## Proteins in serum-free conditioned medium of human HCT116 colorectal cancer cells (rows 1–246 of 2460)

HCT116 is a human colorectal carcinoma cell line. Cells carrying either a control shRNA or an shRNA against MMP2, a matrix metalloproteinase that degrades extracellular matrix and promotes migration, were grown in SILAC media. They were then kept without serum for 24 hours, and their conditioned medium was collected to capture the proteins they release. The ranking here pools both cell lines and both isotope labels, so it describes the HCT116 secretome as a whole rather than the effect of the knockdown.

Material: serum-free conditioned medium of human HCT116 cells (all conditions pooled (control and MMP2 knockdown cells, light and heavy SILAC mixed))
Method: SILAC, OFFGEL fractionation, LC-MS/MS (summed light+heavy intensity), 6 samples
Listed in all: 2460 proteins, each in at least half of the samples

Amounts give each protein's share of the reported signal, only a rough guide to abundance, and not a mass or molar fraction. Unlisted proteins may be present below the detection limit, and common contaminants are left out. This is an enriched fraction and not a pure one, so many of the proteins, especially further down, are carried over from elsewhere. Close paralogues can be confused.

gene_name,protein_name,amount (%),annotated_in
ENO1,Alpha-enolase,2.5,cytoplasm and cell membrane
HSP90AA1,Heat shock protein HSP 90-alpha,2.4,nucleus and cytoplasm
HSPA8,Heat shock cognate 71 kDa protein,2.1,cytoplasm and melanosome
GAPDH,Glyceraldehyde-3-phosphate dehydrogenase,1.9,cytoplasm and cytosol
TPI1,Triosephosphate isomerase,1.7,cytoplasm
HSP90AB1,Heat shock protein HSP 90-beta,1.5,cytoplasm and melanosome
PPIA,Peptidyl-prolyl cis-trans isomerase A,1.3,cytoplasm and secreted
PRDX1,Peroxiredoxin-1,1.2,cytoplasm and melanosome
PKM,Pyruvate kinase PKM,1.1,cytoplasm and nucleus
FAT1,Protocadherin Fat 1,1.1,cell membrane and nucleus
ALDOA,Fructose-bisphosphate aldolase A,1,cytoplasm and myofibril
PFN1,Profilin-1,1,cytoplasm and cytoskeleton
EZR,Ezrin,1,apical cell membrane and cell projection
LGALS3BP,Galectin-3-binding protein,0.95,secreted and extracellular space
LDHB,L-lactate dehydrogenase B chain,0.94,cytoplasm and mitochondrion
LDHA,L-lactate dehydrogenase A chain,0.88,cytoplasm
IGFBP2,Insulin-like growth factor-binding protein 2,0.88,secreted
CLU,Clusterin,0.88,secreted and cytoplasm
NCL,Nucleolin,0.87,nucleus and nucleolus
PGK1,Phosphoglycerate kinase 1,0.85,cytoplasm and cytosol
TKT,Transketolase,0.81,
CLSTN1,Calsyntenin-1,0.81,postsynaptic cell membrane and endoplasmic reticulum
ACTB,"Actin, cytoplasmic 1",0.8,cytoplasm and cytoskeleton
EEF2,Elongation factor 2,0.78,cytoplasm and nucleus
B2M,Beta-2-microglobulin,0.77,secreted and cell surface
TIMP1,Metalloproteinase inhibitor 1,0.76,secreted
EEF1A1/EEF1A1P5,Elongation factor 1-alpha 1,0.76,cytoplasm and nucleus
APP,Amyloid-beta precursor protein,0.74,cell membrane and membrane
HNRNPA1/HNRNPA1L2,Heterogeneous nuclear ribonucleoprotein A1,0.7,nucleus and cytoplasm
CFL1,Cofilin-1,0.66,nucleus and cytoplasm
NME2,Nucleoside diphosphate kinase B,0.64,cytoplasm and cell projection
ACTN4,Alpha-actinin-4,0.62,nucleus and cytoplasm
ANXA2/ANXA2P2,Annexin A2,0.62,secreted and extracellular space
HNRNPA2B1,Heterogeneous nuclear ribonucleoproteins A2/B1,0.59,nucleus and nucleoplasm
DAG1,Dystroglycan 1,0.59,secreted and extracellular space
P4HB,Protein disulfide-isomerase,0.58,endoplasmic reticulum and melanosome
HSPA1A,Heat shock 70 kDa protein 1A,0.57,
YWHAZ,14-3-3 protein zeta/delta,0.56,cytoplasm and melanosome
FAM3C,Protein FAM3C,0.56,secreted and cytoplasmic vesicle
HMGB1/HMGB1P1,High mobility group protein B1,0.56,nucleus and chromosome
HSPA5,Endoplasmic reticulum chaperone BiP,0.52,endoplasmic reticulum and melanosome
TIMP2,Metalloproteinase inhibitor 2,0.49,secreted
KRT8,"Keratin, type II cytoskeletal 8",0.48,cytoplasm and nucleus
YWHAE,14-3-3 protein epsilon,0.47,nucleus and cytoplasm
COL6A1,Collagen alpha-1(VI) chain,0.46,secreted and extracellular space
PGAM1,Phosphoglycerate mutase 1,0.45,
PCSK9,Proprotein convertase subtilisin/kexin type 9,0.44,cytoplasm and secreted
FABP5,Fatty acid-binding protein 5,0.44,cytoplasm and nucleus
CST6,Cystatin-M,0.43,secreted
EIF5A/EIF5AL1,Eukaryotic translation initiation factor 5A-1,0.43,cytoplasm and nucleus
PPIB,Peptidyl-prolyl cis-trans isomerase B,0.43,virion and endoplasmic reticulum
TUBA1B,Tubulin alpha-1B chain,0.42,cytoplasm and cytoskeleton
HSPA4,Heat shock 70 kDa protein 4,0.4,cytoplasm
GPI,Glucose-6-phosphate isomerase,0.4,cytoplasm and secreted
GSTP1,Glutathione S-transferase P,0.38,cytoplasm and mitochondrion
GSN,Gelsolin,0.36,cytoplasm and cytoskeleton
ANXA1,Annexin A1,0.34,nucleus and cytoplasm
CALR,Calreticulin,0.33,endoplasmic reticulum and cytoplasm
MDH2,"Malate dehydrogenase, mitochondrial",0.33,mitochondrion
PCNA,Proliferating cell nuclear antigen,0.33,nucleus
PA2G4,Proliferation-associated protein 2G4,0.33,cytoplasm and nucleus
STIP1,Stress-induced-phosphoprotein 1,0.32,cytoplasm and nucleus
NUCB1,Nucleobindin-1,0.31,Golgi and cytoplasm
HNRNPD,Heterogeneous nuclear ribonucleoprotein D0,0.31,nucleus and cytoplasm
CKB,Creatine kinase B-type,0.31,cytoplasm and cytosol
CST3,Cystatin-C,0.31,secreted
FKBP4,Peptidyl-prolyl cis-trans isomerase FKBP4,0.31,cytoplasm and cytosol
APLP2,Amyloid beta precursor like protein 2,0.3,cell membrane and nucleus
HMGB2,High mobility group protein B2,0.3,nucleus and chromosome
LMNA,Prelamin-A/C,0.3,nucleus and nucleoplasm
PDIA3,Protein disulfide-isomerase A3,0.29,endoplasmic reticulum and melanosome
SERPINE2,Glia-derived nexin,0.29,secreted and extracellular space
HNRNPK,Heterogeneous nuclear ribonucleoprotein K,0.29,cytoplasm and nucleus
PEBP1,Phosphatidylethanolamine-binding protein 1,0.28,cytoplasm
TXN,Thioredoxin,0.28,nucleus and cytoplasm
XRCC5,X-ray repair cross-complementing protein 5,0.27,nucleus and nucleolus
CD109,CD109 antigen,0.27,cell membrane
TUBB4B,Tubulin beta-4B chain,0.27,cytoplasm and cytoskeleton
LMAN2,Vesicular integral-membrane protein VIP36,0.27,endoplasmic reticulum and Golgi
FLNA,Filamin A,0.26,
CCT8,T-complex protein 1 subunit theta,0.26,cytoplasm and cytoskeleton
CALM2,Calmodulin,0.26,
HSPD1,"60 kDa heat shock protein, mitochondrial",0.26,mitochondrion
NPM1,Nucleophosmin,0.25,nucleus and nucleolus
VCP,Transitional endoplasmic reticulum ATPase,0.25,cytoplasm and cytosol
GOT1,"Aspartate aminotransferase, cytoplasmic",0.24,cytoplasm
XRCC6,X-ray repair cross-complementing protein 6,0.24,nucleus and chromosome
CCT5,T-complex protein 1 subunit epsilon,0.24,cytoplasm and cytoskeleton
TCP1,T-complex protein 1 subunit alpha,0.24,cytoplasm and cytosol
PTBP1,Polypyrimidine tract-binding protein 1,0.24,nucleus
COL12A1,Collagen alpha-1(XII) chain,0.24,secreted and extracellular space
WDR1,WD repeat-containing protein 1,0.23,cytoplasm and cytoskeleton
RPLP2,Large ribosomal subunit protein P2,0.23,
RACK1,Small ribosomal subunit protein RACK1,0.23,cell membrane and cytoplasm
TPM3,Tropomyosin alpha-3 chain,0.23,cytoplasm and cytoskeleton
CCT2,T-complex protein 1 subunit beta,0.23,cytoplasm
KRT19,"Keratin, type I cytoskeletal 19",0.22,
MAN1A1,"Mannosyl-oligosaccharide 1,2-alpha-mannosidase IA",0.22,Golgi
H2AC14/H2AC12/H2AJ/…,Histone H2A type 1-J,0.22,nucleus and chromosome
PLOD1,"Procollagen-lysine,2-oxoglutarate 5-dioxygenase 1",0.2,rough endoplasmic reticulum membrane
AHCY,Adenosylhomocysteinase,0.2,cytoplasm and melanosome
MET,Hepatocyte growth factor receptor,0.2,membrane and secreted
ITGB4,Integrin beta-4,0.2,cell membrane and cell junction
VCAN,Versican core protein,0.19,secreted and extracellular space
PRDX6,Peroxiredoxin-6,0.19,cytoplasm and lysosome
CANT1,Soluble calcium-activated nucleotidase 1,0.19,endoplasmic reticulum and Golgi
SOD1,Superoxide dismutase [Cu-Zn],0.19,cytoplasm and nucleus
AREG,Amphiregulin,0.19,membrane
TFRC,Transferrin receptor protein 1,0.19,cell membrane and melanosome
HSP90AB2P,Putative heat shock protein HSP 90-beta 2,0.19,cytoplasm
H2BC13/H2BC14/H2BC15/…,Histone H2B type 1-L,0.18,nucleus and chromosome
CCT6A,T-complex protein 1 subunit zeta,0.18,cytoplasm
HNRNPC,Heterogeneous nuclear ribonucleoproteins C1/C2,0.18,nucleus
PSMA5,Proteasome subunit alpha type-5,0.18,cytoplasm and nucleus
H4C1,Histone H4,0.18,nucleus and chromosome
CCT3,T-complex protein 1 subunit gamma,0.18,cytoplasm
CLIC1,Chloride intracellular channel protein 1,0.18,nucleus and cytoplasm
UBA1,Ubiquitin-like modifier-activating enzyme 1,0.17,cytoplasm and mitochondrion
STC2,Stanniocalcin-2,0.17,secreted
EIF4A1,Eukaryotic initiation factor 4A-I,0.17,cytoplasm and perinuclear region
SYNCRIP,Heterogeneous nuclear ribonucleoprotein Q,0.17,cytoplasm and microsome
LSR,Lipolysis-stimulated lipoprotein receptor,0.17,cell membrane and cell junction
MDH1,"Malate dehydrogenase, cytoplasmic",0.17,cytoplasm and cytosol
PAM,Peptidyl-glycine alpha-amidating monooxygenase,0.17,cytoplasmic vesicle and secretory vesicle membrane
HSP90B1,Endoplasmin,0.17,endoplasmic reticulum and sarcoplasmic reticulum lumen
HNRNPAB,Heterogeneous nuclear ribonucleoprotein A/B,0.17,nucleus and cytoplasm
CACYBP,Calcyclin-binding protein,0.17,nucleus and cytoplasm
LGALS1,Galectin-1,0.17,secreted and extracellular space
QSOX1,Sulfhydryl oxidase 1,0.17,Golgi and secreted
RAN,GTP-binding nuclear protein Ran,0.17,nucleus and cytoplasm
DSG2,Desmoglein-2,0.16,cell membrane and cell junction
SEMA3A,Semaphorin-3A,0.16,secreted
SET,Protein SET,0.16,cytoplasm and cytosol
PSMA7,Proteasome subunit alpha type-7,0.16,cytoplasm and nucleus
PSAT1,Phosphoserine aminotransferase,0.16,
ACTN1,Alpha-actinin-1,0.16,cytoplasm and cytoskeleton
FSCN1,Fascin,0.16,cytoplasm and cytosol
CPOX,"Oxygen-dependent coproporphyrinogen-III oxidase, mitochondrial",0.16,mitochondrion
LAMB1,Laminin subunit beta-1,0.15,secreted and extracellular space
PARP1,Poly [ADP-ribose] polymerase 1,0.15,chromosome and nucleus
ANP32A,Acidic leucine-rich nuclear phosphoprotein 32 family member A,0.15,nucleus and cytoplasm
HNRNPL,Heterogeneous nuclear ribonucleoprotein L,0.15,nucleus and nucleoplasm
MTAP,S-methyl-5'-thioadenosine phosphorylase,0.15,cytoplasm and nucleus
PSAP,Prosaposin,0.15,lysosome and secreted
TPT1,Translationally-controlled tumor protein,0.15,cytoplasm
CPE,Carboxypeptidase E,0.15,cytoplasmic vesicle and secretory vesicle
PPA1,Inorganic pyrophosphatase,0.15,cytoplasm
PSMA6,Proteasome subunit alpha type-6,0.15,cytoplasm and nucleus
DDB1,DNA damage-binding protein 1,0.15,cytoplasm and nucleus
PARK7,Parkinson disease protein 7,0.15,cell membrane and cytoplasm
CCT4,T-complex protein 1 subunit delta,0.14,cytoplasm and melanosome
GDI2,Rab GDP dissociation inhibitor beta,0.14,cytoplasm and membrane
NACA,Nascent polypeptide-associated complex subunit alpha,0.14,cytoplasm and nucleus
HSPH1,Heat shock protein 105 kDa,0.14,cytoplasm
ILF3,Interleukin enhancer-binding factor 3,0.14,nucleus and nucleolus
NPC2,NPC intracellular cholesterol transporter 2,0.14,secreted and endoplasmic reticulum
LTA4H,Leukotriene A-4 hydrolase,0.14,cytoplasm
ANP32B,Acidic leucine-rich nuclear phosphoprotein 32 family member B,0.14,nucleus and cytoplasm
ACTA1/ACTC1/ACTG2/…,"Actin, alpha skeletal muscle",0.14,cytoplasm and cytoskeleton
MSLN,Mesothelin,0.14,cell membrane and Golgi
AKAP12,A-kinase anchor protein 12,0.14,cytoplasm and cell cortex
MDK,Midkine,0.13,secreted
KRT18,"Keratin, type I cytoskeletal 18",0.13,nucleus and cytoplasm
PLEC,Plectin,0.13,cytoplasm and cytoskeleton
RBBP4,Histone-binding protein RBBP4,0.13,nucleus and chromosome
SDCBP,Syntenin-1,0.13,cell junction and focal adhesion
SFN,14-3-3 protein sigma,0.13,cytoplasm and nucleus
RPLP0,Large ribosomal subunit protein uL10,0.13,nucleus and cytoplasm
BTF3,Transcription factor BTF3,0.13,cytoplasm and nucleus
GSR,"Glutathione reductase, mitochondrial",0.13,mitochondrion and cytoplasm
PROS1,Vitamin K-dependent protein S,0.13,secreted
ANXA5,Annexin A5,0.13,
YWHAG,14-3-3 protein gamma,0.13,cytoplasm and cytosol
ERH,Enhancer of rudimentary homolog,0.12,nucleus
ILF2,Interleukin enhancer-binding factor 2,0.12,nucleus and nucleolus
CAPZA1,F-actin-capping protein subunit alpha-1,0.12,cytoplasm and cytoskeleton
PAICS,Bifunctional phosphoribosylaminoimidazole carboxylase/phosphoribosylaminoimidazole succinocarboxamide synthetase,0.12,
CCT7,T-complex protein 1 subunit eta,0.12,cytoplasm
RCC2,Protein RCC2,0.12,nucleus and nucleolus
FASN,Fatty acid synthase,0.12,cytoplasm and melanosome
PSMA4,Proteasome subunit alpha type-4,0.12,cytoplasm and nucleus
CDH3,Cadherin-3,0.12,cell membrane
ARHGDIA,Rho GDP-dissociation inhibitor 1,0.12,cytoplasm
PRMT1,Protein arginine N-methyltransferase 1,0.12,nucleus and nucleoplasm
ADGRG6,Adhesion G-protein coupled receptor G6,0.12,cell membrane
PSMA1,Proteasome subunit alpha type-1,0.12,cytoplasm and nucleus
RPLP1,Large ribosomal subunit protein P1,0.12,
GLO1,Lactoylglutathione lyase,0.12,
ALCAM,CD166 antigen,0.12,cell membrane and cell projection
YBX1,Y-box-binding protein 1,0.12,cytoplasm and nucleus
TGFB1,Transforming growth factor beta-1 proprotein,0.12,secreted and extracellular space
LTBP3,Latent-transforming growth factor beta-binding protein 3,0.11,secreted and extracellular space
PTMA,Prothymosin alpha,0.11,nucleus
MYH9,Myosin-9,0.11,cytoplasm and cytoskeleton
CAP1,Adenylyl cyclase-associated protein 1,0.11,cell membrane
CPA4,Carboxypeptidase A4,0.11,secreted
RPS12,Small ribosomal subunit protein eS12,0.11,cytoplasm and nucleus
PABPC1,Polyadenylate-binding protein 1,0.11,cytoplasm and stress granule
APEX1,DNA repair nuclease/redox regulator APEX1,0.11,nucleus and nucleolus
YWHAQ,14-3-3 protein theta,0.11,cytoplasm
HINT1,Adenosine 5'-monophosphoramidase HINT1,0.11,cytoplasm and nucleus
HMGA1,High mobility group protein HMG-I/HMG-Y,0.11,nucleus and chromosome
OLA1,Obg-like ATPase 1,0.11,cytoplasm and nucleus
SERPINH1,Serpin H1,0.11,endoplasmic reticulum
NPEPPS/NPEPPSL1,Puromycin-sensitive aminopeptidase,0.11,cytoplasm and cytosol
KLK6,Kallikrein-6,0.11,secreted and nucleus
PGD,"6-phosphogluconate dehydrogenase, decarboxylating",0.1,cytoplasm
GSTO1,Glutathione S-transferase omega-1,0.1,cytoplasm and cytosol
EEF1G,Elongation factor 1-gamma,0.1,
SUMO2,Small ubiquitin-related modifier 2,0.1,nucleus and pml body
PDIA4,Protein disulfide-isomerase A4,0.1,endoplasmic reticulum and melanosome
HDGF,Hepatoma-derived growth factor,0.1,nucleus and cytoplasm
FSTL1,Follistatin-related protein 1,0.1,secreted
HLA-A,"HLA class I histocompatibility antigen, A alpha chain",0.1,cell membrane and endoplasmic reticulum
NAMPT,Nicotinamide phosphoribosyltransferase,0.099,nucleus and cytoplasm
VCL,Vinculin,0.099,cell membrane and cell junction
CHORDC1,Cysteine and histidine-rich domain-containing protein 1,0.099,
PNP,Purine nucleoside phosphorylase,0.098,cytoplasm
GANAB,Neutral alpha-glucosidase AB,0.096,endoplasmic reticulum and Golgi
IPO5,Importin-5,0.096,cytoplasm and nucleus
TXNRD1,"Thioredoxin reductase 1, cytoplasmic",0.096,cytoplasm and nucleus
LTBP4,Latent-transforming growth factor beta-binding protein 4,0.096,secreted and extracellular space
ADAM10,Disintegrin and metalloproteinase domain-containing protein 10,0.096,cell membrane and Golgi
DSC2,Desmocollin-2,0.095,cell membrane and cell junction
CLTC,Clathrin heavy chain 1,0.095,cytoplasmic vesicle membrane and membrane
PSMA2,Proteasome subunit alpha type-2,0.095,cytoplasm and nucleus
ANXA3,Annexin A3,0.094,
GOLM1,Golgi membrane protein 1,0.094,Golgi
LAMC1,Laminin subunit gamma-1,0.093,secreted and extracellular space
PDCD6IP,Programmed cell death 6-interacting protein,0.093,cytoplasm and cytosol
COL6A2,Collagen alpha-2(VI) chain,0.093,secreted and extracellular space
PSME1,Proteasome activator complex subunit 1,0.091,
MSN,Moesin,0.091,cell membrane and cytoplasm
HSPG2,Basement membrane-specific heparan sulfate proteoglycan core protein,0.091,secreted and extracellular space
GLG1,Golgi apparatus protein 1,0.091,Golgi and cytoplasm
NASP,Nuclear autoantigenic sperm protein,0.09,cytoplasm and nucleus
IMPDH2,Inosine-5'-monophosphate dehydrogenase 2,0.09,cytoplasm and nucleus
DDT/DDTL,D-dopachrome decarboxylase,0.089,cytoplasm
YWHAB,14-3-3 protein beta/alpha,0.089,cytoplasm and melanosome
TRYPpi,,0.089,
LOXL2,Lysyl oxidase homolog 2,0.088,secreted and extracellular space
NUDC,Nuclear migration protein nudC,0.088,cytoplasm and cytoskeleton
HNRNPU,Heterogeneous nuclear ribonucleoprotein U,0.087,nucleus and chromosome
S100A6,Protein S100-A6,0.087,nucleus and cytoplasm
TALDO1,Transaldolase,0.085,nucleus and cytoplasm
S100A11,Protein S100-A11,0.085,cytoplasm and nucleus

Intracellular glycolytic enzymes (ENO1, GAPDH, TPI1, PKM, ALDOA) and chaperones (HSP90, HSPA8) lead the list. Such proteins commonly reach conditioned medium through vesicles or release from a small fraction of cells. Classically secreted proteins also rank high, including IGFBP2, clusterin, TIMP1, TIMP2, galectin-3-binding protein, beta-2-microglobulin, PCSK9 and cystatin M.